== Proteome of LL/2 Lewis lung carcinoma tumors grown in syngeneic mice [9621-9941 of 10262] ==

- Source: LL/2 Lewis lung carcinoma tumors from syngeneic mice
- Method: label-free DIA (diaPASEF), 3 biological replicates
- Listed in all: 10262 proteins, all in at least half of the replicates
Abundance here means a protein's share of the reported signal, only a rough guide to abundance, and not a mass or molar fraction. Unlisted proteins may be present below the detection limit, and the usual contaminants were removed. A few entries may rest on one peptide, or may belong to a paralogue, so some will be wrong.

- Klhl36 (Kelch-like protein 36) [1 ppm]
- Slc41a2 (Solute carrier family 41 member 2) [1 ppm]
- Pde4d (3',5'-cyclic-AMP phosphodiesterase 4D) [1 ppm]
- Hps4 (BLOC-3 complex member HPS4) [1 ppm]
- Tmem51 (Transmembrane protein 51) [1 ppm]
- Grb10 (Growth factor receptor-bound protein 10) [0.99 ppm]
- Efna1 (Ephrin-A1) [0.99 ppm]
- Kctd21 (BTB/POZ domain-containing protein KCTD21) [0.99 ppm]
- Znf691 (Zinc finger protein 691) [0.99 ppm]
- P01851 (T-cell receptor beta-2 chain C region) [0.99 ppm]
- Sbk2 (Serine/threonine-protein kinase SBK2) [0.98 ppm, seen in 2 of 3]
- Rbm4b (RNA-binding protein 4B) [0.98 ppm]
- B4galt6 (Beta-1,4-galactosyltransferase 6) [0.98 ppm]
- Slc25a26 (Mitochondrial S-adenosylmethionine carrier protein) [0.98 ppm]
- Acvr1b (Activin receptor type-1B) [0.98 ppm]
- Mier2 (Mesoderm induction early response protein 2) [0.98 ppm]
- Eya2 (Protein phosphatase EYA2) [0.98 ppm]
- Kynu (Kynureninase) [0.98 ppm, seen in 2 of 3]
- Brca2 (Breast cancer type 2 susceptibility protein homolog) [0.98 ppm]
- Tmem17 (Transmembrane protein 17) [0.98 ppm]
- Ddit3 (DNA damage-inducible transcript 3 protein) [0.98 ppm, seen in 2 of 3]
- Rapgef4 (Rap guanine nucleotide exchange factor 4) [0.97 ppm, seen in 2 of 3]
- Nudt18 (8-oxo-dGDP phosphatase NUDT18) [0.97 ppm]
- L3mbtl1 (Lethal(3)malignant brain tumor-like protein 1) [0.97 ppm]
- Mynn (Myoneurin) [0.97 ppm]
- Spire2 (Protein spire homolog 2) [0.97 ppm]
- Lyrm1 (LYR motif-containing protein 1) [0.97 ppm, seen in 2 of 3]
- Smim19 (Small integral membrane protein 19) [0.97 ppm]
- Nhsl2 (NHS-like protein 2) [0.97 ppm]
- Galnt16 (Polypeptide N-acetylgalactosaminyltransferase 16) [0.97 ppm]
- Chst10 (Carbohydrate sulfotransferase 10) [0.96 ppm]
- Fcn2 (Ficolin-2) [0.96 ppm, seen in 2 of 3]
- Psrc1 (Proline/serine-rich coiled-coil protein 1) [0.96 ppm, seen in 2 of 3]
- Kdm8 (Bifunctional peptidase and arginyl-hydroxylase JMJD5) [0.96 ppm]
- Prx (Periaxin) [0.96 ppm]
- Fbxw5 (F-box/WD repeat-containing protein 5) [0.95 ppm]
- Nefl (Neurofilament light polypeptide) [0.95 ppm]
- Chn1 (N-chimaerin) [0.95 ppm]
- Sspo (SCO-spondin) [0.95 ppm, seen in 2 of 3]
- Tbccd1 (TBCC domain-containing protein 1) [0.95 ppm]
- Ipp (Actin-binding protein IPP) [0.95 ppm]
- Fgd4 (FYVE, RhoGEF and PH domain-containing protein 4) [0.95 ppm]
- Atp9a (Probable phospholipid-transporting ATPase IIA) [0.94 ppm]
- Exoc3l4 (Exocyst complex component 3-like protein 4) [0.94 ppm]
- Amdhd1 (Probable imidazolonepropionase) [0.94 ppm, seen in 2 of 3]
- Amotl2 (Angiomotin-like protein 2) [0.94 ppm]
- Zswim1 (Zinc finger SWIM domain-containing protein 1) [0.94 ppm]
- Nlrc5 (Protein NLRC5) [0.94 ppm]
- Cchcr1 (Coiled-coil alpha-helical rod protein 1) [0.94 ppm]
- Zfp27 (Zinc finger protein 27) [0.94 ppm]
- St7l (Suppressor of tumorigenicity 7 protein-like) [0.94 ppm]
- Tiam2 (Rho guanine nucleotide exchange factor TIAM2) [0.93 ppm]
- Ddb2 (DNA damage-binding protein 2) [0.93 ppm]
- Notch4 (Neurogenic locus notch homolog protein 4) [0.93 ppm]
- C1qtnf3 (Complement C1q tumor necrosis factor-related protein 3) [0.93 ppm]
- Slfn2 (Schlafen family member 2) [0.93 ppm]
- Zfp120 (Zinc finger protein 120) [0.93 ppm]
- Emcn (Endomucin) [0.93 ppm]
- Adprm (Manganese-dependent ADP-ribose/CDP-alcohol diphosphatase) [0.93 ppm]
- Ptprk (Receptor-type tyrosine-protein phosphatase kappa) [0.93 ppm]
- Lpin3 (Phosphatidate phosphatase LPIN3) [0.93 ppm]
- Mob3b (MOB kinase activator 3B) [0.93 ppm, seen in 2 of 3]
- Ston2 (Stonin-2) [0.93 ppm, seen in 2 of 3]
- Haghl (Hydroxyacylglutathione hydrolase-like protein) [0.93 ppm]
- Gfra2 (GDNF family receptor alpha-2) [0.92 ppm]
- Poc5 (Centrosomal protein POC5) [0.92 ppm]
- Igfbp6 (Insulin-like growth factor-binding protein 6) [0.92 ppm]
- Elf4 (ETS-related transcription factor Elf-4) [0.92 ppm]
- Stil (SCL-interrupting locus protein homolog) [0.92 ppm]
- Adam19 (Disintegrin and metalloproteinase domain-containing protein 19) [0.92 ppm]
- Pwwp2a (PWWP domain-containing protein 2A) [0.92 ppm, seen in 2 of 3]
- Lims2 (LIM and senescent cell antigen-like-containing domain protein 2) [0.92 ppm]
- Sanbr (SANT and BTB domain regulator of class switch recombination) [0.92 ppm]
- Nkd1 (Protein naked cuticle homolog 1) [0.91 ppm, seen in 2 of 3]
- Skil (Ski-like protein) [0.91 ppm]
- Kiaa0753 (Protein moonraker) [0.91 ppm]
- Klhl6 (Kelch-like protein 6) [0.91 ppm]
- Alyref2 (Aly/REF export factor 2) [0.91 ppm]
- Sfmbt2 (Scm-like with four MBT domains protein 2) [0.91 ppm]
- Pik3ip1 (Phosphoinositide-3-kinase-interacting protein 1) [0.91 ppm]
- Pja1 (E3 ubiquitin-protein ligase Praja-1) [0.91 ppm]
- Megf8 (Multiple epidermal growth factor-like domains protein 8) [0.91 ppm]
- Tbx3 (T-box transcription factor TBX3) [0.9 ppm]
- Taf4b (Transcription initiation factor TFIID subunit 4B) [0.9 ppm]
- Ednrb (Endothelin receptor type B) [0.9 ppm, seen in 2 of 3]
- Slit3 (Slit homolog 3 protein) [0.9 ppm, seen in 2 of 3]
- Cstf2t (Cleavage stimulation factor subunit 2 tau variant) [0.9 ppm]
- Snai1 (Zinc finger protein SNAI1) [0.9 ppm]
- Eif4ebp2 (Eukaryotic translation initiation factor 4E-binding protein 2) [0.9 ppm]
- Cd59a (CD59A glycoprotein) [0.9 ppm]
- Slc1a3 (Excitatory amino acid transporter 1) [0.9 ppm, seen in 2 of 3]
- Sytl1 (Synaptotagmin-like protein 1) [0.9 ppm, seen in 2 of 3]
- Rffl (E3 ubiquitin-protein ligase rififylin) [0.9 ppm]
- Mlxip (MLX-interacting protein) [0.9 ppm]
- Znf219 (Zinc finger protein 219) [0.89 ppm]
- P01636 (Ig kappa chain V-V region MOPC 149) [0.89 ppm, seen in 2 of 3]
- Arhgef37 (Rho guanine nucleotide exchange factor 37) [0.89 ppm]
- Slc35c2 (Solute carrier family 35 member C2) [0.89 ppm]
- Dynll2 (Dynein light chain 2, cytoplasmic) [0.89 ppm]
- Stfa1 (Stefin-1) [0.89 ppm]
- Usp13 (Ubiquitin carboxyl-terminal hydrolase 13) [0.89 ppm]
- Ubn1 (Ubinuclein-1) [0.88 ppm]
- Tmem223 (Transmembrane protein 223) [0.88 ppm, seen in 2 of 3]
- Fbxo46 (F-box only protein 46) [0.88 ppm]
- Prkcg (Protein kinase C gamma type) [0.88 ppm, seen in 2 of 3]
- Tyrobp (TYRO protein tyrosine kinase-binding protein) [0.88 ppm]
- Cldn13 (Claudin-13) [0.88 ppm, seen in 2 of 3]
- Papln (Papilin) [0.88 ppm]
- Mtus1 (Microtubule-associated tumor suppressor 1 homolog) [0.88 ppm, seen in 2 of 3]
- Ssc5d (Soluble scavenger receptor cysteine-rich domain-containing protein SSC5D) [0.88 ppm]
- Mlxipl (Carbohydrate-responsive element-binding protein) [0.88 ppm]
- Hbp1 (HMG box-containing protein 1) [0.88 ppm]
- Ca12 (Carbonic anhydrase 12) [0.88 ppm]
- Foxo3 (Forkhead box protein O3) [0.88 ppm, seen in 2 of 3]
- Ercc6 (DNA excision repair protein ERCC-6) [0.88 ppm]
- Rps6ka6 (Ribosomal protein S6 kinase alpha-6) [0.87 ppm]
- Pstk (L-seryl-tRNA(Sec) kinase) [0.87 ppm]
- Dgkd (Diacylglycerol kinase delta) [0.87 ppm]
- Nlrp1b (NACHT, LRR and PYD domains-containing protein 1b allele 2) [0.87 ppm]
- Layn (Layilin) [0.87 ppm, seen in 2 of 3]
- Mrpl34 (Large ribosomal subunit protein bL34m) [0.87 ppm]
- Rapgef3 (Rap guanine nucleotide exchange factor 3) [0.87 ppm]
- Inpp5e (Phosphatidylinositol polyphosphate 5-phosphatase type IV) [0.87 ppm]
- Mical3 ([F-actin]-monooxygenase MICAL3) [0.87 ppm]
- Anxa8 (Annexin A8) [0.87 ppm, seen in 2 of 3]
- Cep83 (Centrosomal protein of 83 kDa) [0.86 ppm]
- Ppp1r15b (Protein phosphatase 1 regulatory subunit 15B) [0.86 ppm]
- Usp11 (Ubiquitin carboxyl-terminal hydrolase 11) [0.86 ppm]
- Chst2 (Carbohydrate sulfotransferase 2) [0.86 ppm]
- Idnk (Probable gluconokinase) [0.86 ppm]
- Ttc3 (E3 ubiquitin-protein ligase TTC3) [0.86 ppm]
- Abhd14a (Protein ABHD14A) [0.86 ppm]
- Kmt5c (Histone-lysine N-methyltransferase KMT5C) [0.86 ppm]
- Rtn4rl2 (Reticulon-4 receptor-like 2) [0.86 ppm, seen in 2 of 3]
- Rpusd1 (RNA pseudouridylate synthase domain-containing protein 1) [0.86 ppm]
- Kif7 (Kinesin-like protein KIF7) [0.86 ppm]
- Dchs1 (Protocadherin-16) [0.85 ppm]
- Nudt15 (Nucleotide triphosphate diphosphatase NUDT15) [0.85 ppm]
- Q8K2W9 (Uncharacterized protein C14orf93 homolog) [0.85 ppm]
- Ppp3cc (Serine/threonine-protein phosphatase 2B catalytic subunit gamma isoform) [0.85 ppm]
- Rnf17 (RING finger protein 17) [0.85 ppm, seen in 2 of 3]
- Znf628 (Zinc finger protein 628) [0.85 ppm]
- Mgst2 (Microsomal glutathione S-transferase 2) [0.85 ppm, seen in 2 of 3]
- Naif1 (Nuclear apoptosis-inducing factor 1) [0.85 ppm]
- Ric8b (Chaperone Ric-8B) [0.84 ppm]
- Ccdc32 (Coiled-coil domain-containing protein 32) [0.84 ppm]
- Tlcd2 (TLC domain-containing protein 2) [0.84 ppm, seen in 2 of 3]
- Ltb (Lymphotoxin-beta) [0.84 ppm, seen in 2 of 3]
- Tek (Angiopoietin-1 receptor) [0.84 ppm]
- Spns2 (Sphingosine-1-phosphate transporter SPNS2) [0.84 ppm]
- Kank4 (KN motif and ankyrin repeat domain-containing protein 4) [0.84 ppm]
- Abhd3 (Phospholipase ABHD3) [0.84 ppm]
- Cbx2 (Chromobox protein homolog 2) [0.84 ppm]
- Kdm6b (Lysine-specific demethylase 6B) [0.84 ppm]
- Def8 (Differentially expressed in FDCP 8) [0.84 ppm]
- Gpa33 (Cell surface A33 antigen) [0.84 ppm, seen in 2 of 3]
- Vash1 (Tubulinyl-Tyr carboxypeptidase 1) [0.83 ppm]
- Dtx4 (E3 ubiquitin-protein ligase DTX4) [0.83 ppm, seen in 2 of 3]
- Cilp (Cartilage intermediate layer protein 1) [0.83 ppm]
- B3gnt9 (UDP-GlcNAc:betaGal beta-1,3-N-acetylglucosaminyltransferase 9) [0.83 ppm]
- Enpp2 (Autotaxin) [0.83 ppm]
- Ufsp1 (Ufm1-specific protease 1) [0.83 ppm]
- Dsc2 (Desmocollin-2) [0.83 ppm, seen in 2 of 3]
- Tbc1d12 (TBC1 domain family member 12) [0.83 ppm]
- P04940 (Ig kappa chain V-VI region NQ2-17.4.1) [0.83 ppm]
- Lox (Protein-lysine 6-oxidase) [0.83 ppm]
- Fgl1 (Fibrinogen-like protein 1) [0.82 ppm, seen in 2 of 3]
- Ipmk (Inositol polyphosphate multikinase) [0.82 ppm]
- Rftn2 (Raftlin-2) [0.82 ppm]
- Btc (Probetacellulin) [0.82 ppm, seen in 2 of 3]
- Igh-VJ558 (Ig heavy chain V region 108A) [0.82 ppm]
- Bora (Protein aurora borealis) [0.82 ppm]
- Slamf6 (SLAM family member 6) [0.82 ppm]
- Helq (Helicase POLQ-like) [0.82 ppm]
- Cd33 (Myeloid cell surface antigen CD33) [0.82 ppm, seen in 2 of 3]
- Rbis (Ribosomal biogenesis factor) [0.81 ppm]
- Dkk2 (Dickkopf-related protein 2) [0.81 ppm, seen in 2 of 3]
- Ecscr (Endothelial cell-specific chemotaxis regulator) [0.81 ppm]
- Arl5b (ADP-ribosylation factor-like protein 5B) [0.81 ppm]
- Fmod (Fibromodulin) [0.81 ppm, seen in 2 of 3]
- Ccp110 (Centriolar coiled-coil protein of 110 kDa) [0.81 ppm]
- Znf654 (Zinc finger protein 654) [0.81 ppm]
- Prdm15 (PR domain zinc finger protein 15) [0.81 ppm]
- Rab38 (Ras-related protein Rab-38) [0.81 ppm]
- Aff1 (AF4/FMR2 family member 1) [0.8 ppm, seen in 2 of 3]
- Ldhd (Probable D-lactate dehydrogenase, mitochondrial) [0.8 ppm, seen in 2 of 3]
- Cxcl16 (C-X-C motif chemokine 16) [0.8 ppm]
- Slc16a13 (Monocarboxylate transporter 13) [0.8 ppm, seen in 2 of 3]
- Zfp11 (Zinc finger protein 11) [0.8 ppm, seen in 2 of 3]
- Serpina3g (Serine protease inhibitor A3G) [0.8 ppm]
- Gdap1l1 (Ganglioside-induced differentiation-associated protein 1-like 1) [0.79 ppm]
- Nucks1 (Nuclear ubiquitous casein and cyclin-dependent kinase substrate 1) [0.79 ppm]
- Rubcn (Run domain Beclin-1-interacting and cysteine-rich domain-containing protein) [0.79 ppm]
- Ghr (Growth hormone receptor) [0.79 ppm]
- Slc2a9 (Solute carrier family 2, facilitated glucose transporter member 9) [0.79 ppm]
- P01878 (Ig alpha chain C region) [0.79 ppm]
- Adcy4 (Adenylate cyclase type 4) [0.79 ppm]
- Bcl3 (B-cell lymphoma 3 protein homolog) [0.79 ppm]
- Tmem267 (Transmembrane protein 267) [0.79 ppm]
- Znf728 (Zinc finger protein 728) [0.79 ppm]
- Cntrob (Centrobin) [0.79 ppm]
- Zfp30 (Zinc finger protein 30) [0.78 ppm]
- Ldb3 (LIM domain-binding protein 3) [0.78 ppm]
- Slx4ip (Protein SLX4IP) [0.78 ppm]
- P01665 (Ig kappa chain V-III region PC 7043) [0.78 ppm]
- Zmym5 (Zinc finger MYM-type protein 5) [0.78 ppm]
- Pcsk9 (Proprotein convertase subtilisin/kexin type 9) [0.78 ppm, seen in 2 of 3]
- Cracr2a (EF-hand calcium-binding domain-containing protein 4B) [0.77 ppm]
- Ust (Uronyl 2-sulfotransferase) [0.77 ppm]
- Tspan5 (Tetraspanin-5) [0.77 ppm]
- Efna5 (Ephrin-A5) [0.77 ppm]
- Mid1 (E3 ubiquitin-protein ligase Midline-1) [0.77 ppm]
- Dclk2 (Serine/threonine-protein kinase DCLK2) [0.77 ppm]
- Dcaf17 (DDB1- and CUL4-associated factor 17) [0.77 ppm]
- Tmem47 (Transmembrane protein 47) [0.77 ppm]
- Chl1 (Neural cell adhesion molecule L1-like protein) [0.77 ppm]
- Zfp3 (Zinc finger protein 3) [0.76 ppm]
- B4galt4 (Beta-1,4-galactosyltransferase 4) [0.76 ppm]
- Mief2 (Mitochondrial dynamics protein MID49) [0.76 ppm]
- Bcorl1 (BCL-6 corepressor-like protein 1) [0.76 ppm]
- Foxc1 (Forkhead box protein C1) [0.76 ppm]
- Zfpm1 (Zinc finger protein ZFPM1) [0.76 ppm]
- Rasgef1b (Ras-GEF domain-containing family member 1B) [0.76 ppm]
- Senp2 (Sentrin-specific protease 2) [0.76 ppm]
- Gipc2 (PDZ domain-containing protein GIPC2) [0.76 ppm, seen in 2 of 3]
- Plcb2 (1-phosphatidylinositol 4,5-bisphosphate phosphodiesterase beta-2) [0.75 ppm]
- Ash1l (Histone-lysine N-methyltransferase ASH1L) [0.75 ppm]
- Nprl2 (GATOR1 complex protein NPRL2) [0.75 ppm]
- Arhgef39 (Rho guanine nucleotide exchange factor 39) [0.75 ppm]
- Egr2 (E3 SUMO-protein ligase EGR2) [0.75 ppm]
- Yju2b (Probable splicing factor YJU2B) [0.75 ppm]
- Znf146 (Zinc finger protein OZF) [0.75 ppm]
- Rgma (Repulsive guidance molecule A) [0.75 ppm, seen in 2 of 3]
- Setdb2 (Histone-lysine N-methyltransferase SETDB2) [0.75 ppm]
- Fam171a2 (Protein FAM171A2) [0.74 ppm]
- Acsbg1 (Long-chain-fatty-acid--CoA ligase ACSBG1) [0.74 ppm, seen in 2 of 3]
- Ubox5 (RING finger protein 37) [0.74 ppm]
- Kif3c (Kinesin-like protein KIF3C) [0.74 ppm]
- Chp2 (Calcineurin B homologous protein 2) [0.74 ppm]
- Ppl (Periplakin) [0.73 ppm]
- Epha5 (Ephrin type-A receptor 5) [0.73 ppm, seen in 2 of 3]
- Ube2e2 (Ubiquitin-conjugating enzyme E2 E2) [0.73 ppm]
- Phf13 (PHD finger protein 13) [0.73 ppm]
- Arhgap11a (Rho GTPase-activating protein 11A) [0.73 ppm]
- Nfib (Nuclear factor 1 B-type) [0.73 ppm]
- Ms4a6c (Membrane-spanning 4-domains subfamily A member 6C) [0.73 ppm, seen in 2 of 3]
- Pdilt (Protein disulfide-isomerase-like protein of the testis) [0.72 ppm, seen in 2 of 3]
- Morc4 (MORC family CW-type zinc finger protein 4) [0.72 ppm]
- Tm7sf2 (Delta(14)-sterol reductase TM7SF2) [0.72 ppm]
- Cdc25c (M-phase inducer phosphatase 3) [0.72 ppm]
- Zfp646 (Zinc finger protein 646) [0.72 ppm]
- Irgc (Interferon-inducible GTPase 5) [0.72 ppm]
- Zbtb41 (Zinc finger and BTB domain-containing protein 41) [0.71 ppm]
- Hspb6 (Heat shock protein beta-6) [0.71 ppm]
- Wdr53 (WD repeat-containing protein 53) [0.71 ppm]
- Tet3 (Methylcytosine dioxygenase TET3) [0.71 ppm]
- Plekhg2 (Pleckstrin homology domain-containing family G member 2) [0.71 ppm]
- Card11 (Caspase recruitment domain-containing protein 11) [0.7 ppm]
- Q9CRW3 (UPF0538 protein C2orf76 homolog) [0.7 ppm]
- Akna (Microtubule organization protein AKNA) [0.7 ppm, seen in 2 of 3]
- Znf235 (Zinc finger protein 235) [0.7 ppm]
- Sgk2 (Serine/threonine-protein kinase Sgk2) [0.7 ppm]
- Kdr (Vascular endothelial growth factor receptor 2) [0.7 ppm]
- Atp13a4 (Probable cation-transporting ATPase 13A4) [0.7 ppm]
- P01750 (Ig heavy chain V region 102) [0.7 ppm]
- Ptprn (Receptor-type tyrosine-protein phosphatase-like N) [0.7 ppm]
- Tasor2 (Protein TASOR 2) [0.7 ppm]
- Ptprt (Receptor-type tyrosine-protein phosphatase T) [0.69 ppm]
- Kif1a (Kinesin-like protein KIF1A) [0.69 ppm]
- Gpbp1l1 (Vasculin-like protein 1) [0.69 ppm, seen in 2 of 3]
- Mapkapk5 (MAP kinase-activated protein kinase 5) [0.69 ppm]
- Grem1 (Gremlin-1) [0.69 ppm]
- Manea (Glycoprotein endo-alpha-1,2-mannosidase) [0.69 ppm]
- Rad54b (DNA repair and recombination protein RAD54B) [0.69 ppm]
- Dzip3 (E3 ubiquitin-protein ligase DZIP3) [0.69 ppm]
- Efnb2 (Ephrin-B2) [0.69 ppm]
- Ralgps2 (Ras-specific guanine nucleotide-releasing factor RalGPS2) [0.69 ppm]
- Sulf2 (Extracellular sulfatase Sulf-2) [0.69 ppm]
- Mark4 (MAP/microtubule affinity-regulating kinase 4) [0.68 ppm]
- Polm (DNA-directed DNA/RNA polymerase mu) [0.68 ppm]
- Hipk1 (Homeodomain-interacting protein kinase 1) [0.68 ppm]
- Itgae (Integrin alpha-E) [0.68 ppm]
- Mcm8 (DNA helicase MCM8) [0.68 ppm]
- Katnip (Katanin-interacting protein) [0.68 ppm]
- Ucp2 (Dicarboxylate carrier UCP2) [0.68 ppm]
- Dusp10 (Dual specificity protein phosphatase 10) [0.68 ppm]
- Lrrc49 (Leucine-rich repeat-containing protein 49) [0.68 ppm, seen in 2 of 3]
- Megf10 (Multiple epidermal growth factor-like domains protein 10) [0.67 ppm, seen in 2 of 3]
- Wsb1 (WD repeat and SOCS box-containing protein 1) [0.67 ppm]
- Zup1 (Zinc finger-containing ubiquitin peptidase 1) [0.67 ppm]
- Gja6 (Gap junction alpha-6 protein) [0.67 ppm, seen in 2 of 3]
- Chst15 (Carbohydrate sulfotransferase 15) [0.67 ppm]
- Faap24 (Fanconi anemia core complex-associated protein 24) [0.67 ppm]
- Zbtb9 (Zinc finger and BTB domain-containing protein 9) [0.67 ppm]
- Iffo2 (Intermediate filament family orphan 2) [0.67 ppm]
- Cobl (Protein cordon-bleu) [0.67 ppm, seen in 2 of 3]
- Afmid (Kynurenine formamidase) [0.67 ppm]
- Znf568 (Zinc finger protein 568) [0.66 ppm]
- Ccdc82 (Coiled-coil domain-containing protein 82) [0.66 ppm]
- Prkcq (Protein kinase C theta type) [0.66 ppm]
- Ror1 (Inactive tyrosine-protein kinase transmembrane receptor ROR1) [0.66 ppm, seen in 2 of 3]
- Zc3h12a (Endoribonuclease ZC3H12A) [0.65 ppm]
- Cxxc5 (CXXC-type zinc finger protein 5) [0.65 ppm]
- Epn3 (Epsin-3) [0.65 ppm, seen in 2 of 3]
- Nek3 (Serine/threonine-protein kinase Nek3) [0.65 ppm]
- Cttnbp2 (Cortactin-binding protein 2) [0.65 ppm, seen in 2 of 3]
- Znf703 (Zinc finger protein 703) [0.65 ppm]
- Rnf10 (E3 ubiquitin-protein ligase RNF10) [0.65 ppm]
- Xkr5 (XK-related protein 5) [0.64 ppm, seen in 2 of 3]
- Ptprg (Receptor-type tyrosine-protein phosphatase gamma) [0.64 ppm]
- Mknk2 (MAP kinase-interacting serine/threonine-protein kinase 2) [0.64 ppm]
- Mup2 (Major urinary protein 2) [0.64 ppm, seen in 2 of 3]
- Spry1 (Protein sprouty homolog 1) [0.64 ppm]
- Znf316 (Zinc finger protein 316) [0.64 ppm]
- Cdca3 (Cell division cycle-associated protein 3) [0.63 ppm, seen in 2 of 3]
- Mplkip (M-phase-specific PLK1-interacting protein) [0.63 ppm]
- Slc36a2 (Proton-coupled amino acid transporter 2) [0.63 ppm, seen in 2 of 3]
- Snapc2 (snRNA-activating protein complex subunit 2) [0.63 ppm]
- Zc3h3 (Zinc finger CCCH domain-containing protein 3) [0.63 ppm]
- Rnf169 (E3 ubiquitin-protein ligase RNF169) [0.63 ppm]
- Mfap4 (Microfibril-associated glycoprotein 4) [0.63 ppm]